**Lipids of the optic tectum in adult Xenopus laevis frogs (uninjured controls) [1-174 of 348]**

The optic tectum is the midbrain target of retinal ganglion cell axons, which in frogs regrow after the optic nerve is crushed, unlike in mammals. These samples are the uninjured controls from transgenic frogs whose ganglion cells carry a GFP reporter, in a study where the opposite optic nerve was crushed or sham-operated 12 or 27 days earlier. Lipids were extracted from tectal tissue and profiled by reversed-phase liquid chromatography with negative-ion tandem mass spectrometry.

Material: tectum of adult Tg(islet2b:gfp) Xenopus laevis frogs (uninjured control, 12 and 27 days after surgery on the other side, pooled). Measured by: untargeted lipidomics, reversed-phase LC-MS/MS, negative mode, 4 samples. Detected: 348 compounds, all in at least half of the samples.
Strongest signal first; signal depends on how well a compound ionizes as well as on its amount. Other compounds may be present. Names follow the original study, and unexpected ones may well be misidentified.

1. PC 16:0_18:1
2. PC 16:0_22:6
3. PE 18:0_22:6
4. PE O-18:2_18:1
5. PC 16:0_16:1
6. PC 16:0_16:0
7. HexCer 18:1;O2/24:1
8. PC O-18:1_16:0
9. PE 18:0_20:4
10. PE O-18:2_16:0
11. PE O-18:2_20:4
12. LPE 22:6
13. PE O-18:2_22:6
14. PE 22:6_22:6
15. PC 16:0_20:5
16. HexCer 18:1;O2/22:1
17. PE 16:0_22:6
18. PE O-18:1_22:6
19. LPC 16:0
20. LPC 18:1
21. LPC 16:1
22. Cer 18:1;O2/24:1
23. PC 18:0_18:1
24. PE 18:0_20:5
25. PC 16:1_16:1
26. PE 16:0_20:5
27. PE O-18:2_16:1
28. Cer 18:1;O2/18:0
29. PC 16:1_18:1
30. PE O-18:2_20:5
31. LPE 20:4
32. PC 18:1_20:5
33. PE O-16:1_22:6
34. PC 16:0_20:4
35. PE O-18:2_20:1
36. PE 18:1_22:6
37. PC 16:1_22:6
38. PE O-18:1_20:4
39. FA 22:6
40. PS 22:6_22:6
41. PE O-18:2_18:2
42. PC O-16:1_16:0
43. FA 20:4
44. PE 16:0_18:1
45. PI 18:1_20:4
46. PE 16:0_20:4
47. PE 22:5_22:6
48. PE 20:4_22:6
49. PC 18:0_22:6
50. PE O-18:2_20:2
51. PC 18:1_18:1
52. PE O-18:1_18:1
53. PE 16:1_22:6
54. LPC 22:6
55. PG 18:1_18:1
56. Cer 18:1;O2/16:0
57. PE 18:1_18:1
58. PE O-16:1_20:4
59. PE 18:1_20:5
60. PC O-18:1_18:1
61. HexCer 18:0;O2/18:1
62. PI 18:0_20:4
63. LPE 18:0
64. PC 18:0_20:4
65. PC 14:0_16:1
66. PE 20:5_22:6
67. PC 16:0_18:0
68. PE 18:0_18:1
69. HexCer 16:0;O2/20:1
70. SM 36:1;O2
71. LPE 20:5
72. SM 18:1;O2/16:0
73. HexCer 18:0;O2/22:1
74. PC 22:6_22:6
75. LPC 20:4
76. HexCer 18:0;O2/24:1
77. FA 18:1
78. LPC 18:0
79. Cer 18:1;O2/22:1
80. PE 18:1_20:4
81. HexCer 40:2;O2
82. SM 34:1;O2
83. PC O-16:1_18:0
84. PC 18:1_20:4
85. PE O-18:2_22:5
86. PE O-16:1_16:1
87. PC 20:4_22:6
88. PC 14:0_16:0
89. PE 18:2_22:6
90. HexCer 40:1;O2
91. PE O-18:1_20:5
92. PC 16:0_18:3
93. PE 24:5_16:0
94. PE O-18:2_20:3
95. PE 18:0_22:4
96. PC 18:0_20:5
97. PI 16:0_20:4
98. PE 16:1_18:1
99. LPE 16:0
100. LPE 18:1
101. PE 20:4_22:5
102. HexCer 20:0;O2/18:1
103. PE O-18:1_20:2
104. LPC 18:2
105. PC O-16:2_20:5
106. SM 18:1;O2/18:0
107. PC O-14:1_22:6
108. HexCer 42:2;O2
109. LPE O-18:2
110. PE 16:1_20:5
111. PE O-18:3_20:5
112. PC 20:5_22:6
113. PE O-16:1_20:5
114. FA 20:5
115. HexCer 41:2;O2
116. PC 16:1_18:2
117. Cer 42:3;O2
118. PE O-16:2_22:6
119. LPC 20:5
120. PE 20:4_20:5
121. PE O-18:2_22:4
122. PE O-18:2_16:2
123. PE 22:6_24:6
124. PE 20:5_22:5
125. PE O-16:2_20:4
126. PG 16:1_18:1
127. PC O-18:1_20:4
128. PC 18:1_20:1
129. PE O-20:1_16:0
130. PS 22:5_22:6
131. PE O-18:2_17:1
132. HexCer 20:0;O2/20:1
133. LPE 20:1
134. HexCer 18:1;O2/23:1
135. PE O-18:1_16:0
136. PE 18:1_20:1
137. HexCer 16:0;O2/22:2
138. LPE 16:1
139. FA 18:0
140. PE 20:1_16:0
141. LPE P-18:1
142. PC O-16:0_16:0
143. PC 18:2_22:6
144. PE 14:0_22:6
145. LPE 18:2
146. PC 16:0_18:2
147. LPE 22:4
148. PE O-24:5_16:1
149. LPE O-18:1
150. PE O-18:3_22:6
151. PE O-16:2_16:1
152. PC O-16:1_18:1
153. PC 14:0_22:6
154. LPS 22:6
155. LPE O-16:1
156. LPC 22:5
157. PC O-18:0_18:1
158. FA 16:1
159. PG 18:1_22:6
160. HexCer 42:3;O2
161. PC O-16:1_16:1
162. PG 16:0_16:1
163. HexCer 20:1;O2/18:1
164. FA 16:0
165. PI 16:0_20:5
166. PE O-20:2_20:1
167. PC 18:0_20:1
168. PI 18:1_22:6
169. HexCer 36:1;O2
170. PE O-18:3_16:0
171. PE 40:7
172. PC O-14:0_16:1
173. HexCer 38:1;O2
174. PC O-18:1_16:1

Palmitoyl-containing phosphatidylcholines lead, followed by phosphatidylethanolamines and ether-linked PE species rich in docosahexaenoic (22:6) and arachidonic (20:4) chains, a pattern typical of neural membranes. Hexosylceramides and ceramides with 24:1 chains fit myelin glycosphingolipids, though the hexose cannot be assigned as galactose or glucose here. These are negative-ion data, so cholesterol and neutral lipids are not detected.